Stx1a – Syntaxin-1A in Mus musculus

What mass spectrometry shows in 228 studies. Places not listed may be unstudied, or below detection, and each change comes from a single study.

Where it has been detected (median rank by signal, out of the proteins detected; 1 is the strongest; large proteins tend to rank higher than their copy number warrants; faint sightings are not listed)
frontal cortex — no. 73 of 4200 (3 studies, 16 to 150)
prefrontal cortex — no. 130 of 5600 (4 studies, 54 to 600)
cerebral cortex — no. 200 of 4500 (15 studies, middle half 150 to 310)
striatum — no. 220 of 4700 (11 studies, middle half 190 to 330)
corpus callosum — no. 240 of 5100 (2 studies, 91 to 390)
mixed forebrain culture — no. 220 of 3300 (1 study)
medial prefrontal cortex — no. 190 of 2400 (1 study)
brain — no. 290 of 4400 (46 studies, middle half 170 to 470)
motor cortex — no. 200 of 2100 (1 study)
thalamus — no. 380 of 5200 (2 studies, 270 to 490)
cultured hippocampal neurons — no. 370 of 4400 (1 study)
caudate putamen — no. 230 of 1500 (1 study)
hippocampus — no. 390 of 4100 (48 studies, middle half 280 to 500)
cortex — no. 320 of 2500 (5 studies, 170 to 330)
nucleus accumbens — no. 280 of 1700 (4 studies, 160 to 500)
cortico-hippocampal neurons — no. 430 of 3800 (1 study)
primary neurons — no. 500 of 5000 (2 studies, 460 to 540)
hippocampal neurons — no. 810 of 7300 (2 studies, 620 to 1000)
circle of Willis — no. 640 of 4000 (1 study)
medial forebrain bundle — no. 390 of 1500 (1 study)
forebrain — no. 700 of 4700 (2 studies, 180 to 1200)
hippocampal CA pyramidal cell layer — no. 660 of 3800 (1 study)
olfactory bulb — no. 660 of 3600 (3 studies, 64 to 1000)
hypothalamus — no. 680 of 3600 (8 studies, middle half 410 to 810)
cortical neurons — no. 930 of 5200 (8 studies, middle half 510 to 1000)
dentate gyrus — no. 900 of 4700 (1 study)
brainstem — no. 950 of 5000 (2 studies, 910 to 990)
ventral mesencephalon — no. 530 of 1500 (1 study)
ventral tegmental area — no. 790 of 3200 (1 study)
dentate gyrus granule cell layer — no. 960 of 3700 (1 study)
cerebral microvessels — no. 790 of 2300 (1 study)
forebrain excitatory neurons — no. 1300 of 4700 (1 study)
cortical neurons (Mus musculus with West Nile virus) — no. 1500 of 4800 (1 study)
spinal cord — no. 1300 of 3300 (5 studies, 26 to 1900)
Neuro-2a cells — no. 2100 of 7200 (2 studies, 1300 to 2900)
astrocytes — no. 2100 of 6200 (1 study)
cerebellum — no. 2100 of 6300 (6 studies, 1400 to 2700)
midbrain — no. 1900 of 5100 (1 study)
inhibitory forebrain neurons — no. 1700 of 3800 (1 study)
NSC-34 cells — no. 2300 of 6300 (1 study)
retina — no. 2100 of 4800 (7 studies, 1900 to 3000)
cultured microglia — no. 2900 of 7000 (1 study)
sciatic nerve — no. 3200 of 6700 (4 studies, 1600 to 4500)
microglia — no. 3200 of 6700 (4 studies, 1900 to 3700)
neural retina — no. 3200 of 6200 (2 studies, 2800 to 3700)
pancreatic islets — no. 3500 of 7200 (4 studies, 2500 to 3700)
cortical cultures (Mus musculus with Human alphaherpesvirus 1) — no. 2700 of 4100 (1 study)
heart — no. 3100 of 4800 (1 study)
dorsal root ganglion — no. 4000 of 7900 (3 studies, 1700 to 5900)
embryo head — no. 4400 of 7400 (1 study)
mammary xenograft tumor (Homo sapiens with Mus musculus) — no. 5400 of 8100 (1 study)

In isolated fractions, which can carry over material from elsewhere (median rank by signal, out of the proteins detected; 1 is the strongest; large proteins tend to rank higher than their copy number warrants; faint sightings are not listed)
striatum synaptosomes, synaptosomes — no. 12 of 2500 (1 study)
brain, synaptosomes — no. 47 of 1800 (1 study)
striatum, synaptosomes — no. 100 of 7800 (1 study)
cerebral cortex, synaptoneurosomes — no. 92 of 5500 (2 studies, 61 to 120)
striatum, extracellular vesicles — no. 36 of 790 (1 study)
cortical neuron neurites, neurites — no. 88 of 4500 (1 study)
forebrain, integral membranes — no. 63 of 1900 (1 study)
brain, synaptoneurosomes — no. 120 of 4300 (1 study)
brain, synaptic vesicles — no. 110 of 3100 (1 study)
cerebral cortex, synaptosomes — no. 180 of 6400 (2 studies, 130 to 230)
prefrontal cortex, synaptic membranes — no. 140 of 3100 (1 study)
brain, membranes — no. 160 of 3900 (3 studies, 110 to 330)
striatum, synaptic membranes — no. 130 of 2700 (2 studies, 81 to 180)
brain, extracellular vesicles — no. 120 of 1700 (4 studies, 55 to 190)
hippocampus, FACS-sorted mossy fiber synaptosomes — no. 150 of 2400 (1 study)
hippocampus, synaptosomes — no. 220 of 3900 (6 studies, 63 to 400)
synaptosomes — no. 190 of 2300 (2 studies, 170 to 210)
cerebral cortex, synaptic membranes — no. 140 of 1100 (1 study)
hippocampus, P2 membrane fraction — no. 260 of 2900 (1 study)
brain and spinal cord, myelin — no. 320 of 4400 (1 study)
hippocampus, synaptic membranes — no. 270 of 2900 (1 study)
cortical neuron soma, soma — no. 390 of 5800 (1 study)
cerebral cortex, cytosol — no. 470 of 8200 (1 study)
inferior colliculus, synaptosome-enriched P2 fraction — no. 370 of 4700 (1 study)
hippocampus, autophagic vesicles — no. 240 of 1800 (1 study)
brain, mitochondria — no. 300 of 2400 (3 studies, 290 to 540)
striatum, crude synaptosomes — no. 190 of 830 (1 study)
brain, myelin — no. 290 of 1600 (1 study)
cortical neurons, axons — no. 260 of 1100 (1 study)
brain microvessels, microvascular fragments — no. 760 of 9100 (1 study)
hippocampus, cytosol — no. 780 of 7800 (1 study)
frontal cortex, synaptosomes — no. 670 of 3100 (1 study)

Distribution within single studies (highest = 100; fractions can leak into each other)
telencephalon 100, lung 38, skeletal muscle 35, kidney 32, down to liver 23
brain 100, kidney 4, liver 4
microglia 100, cultured microglia 37, BV-2 cells 1
cerebral cortex 100, hippocampus 63, cerebellum 23
brain 100, liver 13, kidney 13
brain 100, large intestine 3
dorsal spinal cord 100, dorsal root ganglion 12, sciatic nerve 11, paw skin 8
frontal cortex 100, striatum 68, hippocampus 52, septum 44, down to cerebellum 1

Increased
brain of C57BL/6J mice; 4 weeks vs 1 week of age: 2.4x (n=9)
neocortex lysate of CD-1 mice; E15.5 vs E14: quantified only in E15.5 (n=3)
neocortex lysate of CD-1 mice; P0 vs E17: 2.9x (n=3)
polysome fraction from neocortex of CD-1 mice; E17 vs E15.5: 2.1x (n=3)

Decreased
laser-microdissected brain tissue regions of mice; amyloid plaques of APPPS1-21 mice vs regions of non-transgenic littermates: 1.9x (n=6)
heart tissue of mice; heterozygous Chchd10 mutant knock-in vs wild type: 1.4x (n=4)
pancreatic islets of female mice; beta-cell Vps41 knockout vs floxed control: 1.5x (n=3)
synaptic membrane fraction from striatum of mice; glutamatergic neuron-specific Fbxo7 knockout vs wild type: 1.6x (n=3)

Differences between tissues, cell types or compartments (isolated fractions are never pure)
Mus musculus; brain capillary fraction vs whole brain lysate: 13x lower (n=4)
Mus musculus; isolated brain endothelial cells vs full brain tissue: 580x lower (n=4)
Mus musculus synaptic membranes; cerebellum vs hippocampus, males: 13x lower (n=4)
Mus musculus; cerebellum vs frontal cortex: 63x lower (n=8)
Mus musculus; dorsal spinal cord vs dorsal root ganglia: 7.6x higher (n=6)
Mus musculus; hippocampus vs cerebral cortex: 2.6x lower (n=16)
Mus musculus; kidney vs brain: 26x lower (n=2)
Mus musculus; kidney vs brain: 7.7x lower (n=2)
Mus musculus; liver vs brain: 28x lower (n=2)
Mus musculus; liver vs brain: 7.6x lower (n=2)
Mus musculus; telencephalon vs cerebellum: 3.3x higher (n=4)

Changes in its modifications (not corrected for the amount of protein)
S200 phosphorylation (O35526): cortex of 4-6 week-old mice; TrkC D240A;D242A knock-in vs wild type: 1.4x higher (n=4)
T21 phosphorylation (O35526): quiescent primary lung fibroblasts from mice, grown to confluence in culture; 450 mOsm/l medium vs 350 mOsm/l control, both at 37 °C: 1.6x higher (n=2)